**mRpS5 – Mitochondrial ribosomal protein S5, isoform A, Drosophila melanogaster**

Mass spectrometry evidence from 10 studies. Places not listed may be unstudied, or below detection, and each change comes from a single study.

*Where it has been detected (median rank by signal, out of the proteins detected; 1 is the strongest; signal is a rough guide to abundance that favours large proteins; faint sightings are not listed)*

flight muscle; no. 630 of 2200 (1 study)
embryo; no. 1100 of 1600 (1 study)
head; no. 2100 of 5800 (2 studies, 1800 to 2400)
larva; no. 2100 of 5100 (2 studies, 1500 to 2700)
prepupa; no. 2900 of 6900 (1 study)

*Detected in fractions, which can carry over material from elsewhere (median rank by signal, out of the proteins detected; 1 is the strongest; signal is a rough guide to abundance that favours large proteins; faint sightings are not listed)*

embryo, nucleus; no. 530 of 3600 (1 study)
L2-4 cells, membranes; no. 1100 of 3900 (1 study)

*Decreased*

P. entomophila infection (16 h) vs uninfected, in dissected guts of adult male Drosophila melanogaster: 1.7x (n=5)
P. entomophila infection (16 h) vs uninfected, in dissected guts of adult female Drosophila melanogaster: 1.9x (n=5)

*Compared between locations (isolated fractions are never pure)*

jump muscle vs flight muscle, in Drosophila melanogaster: 5x lower (n=2)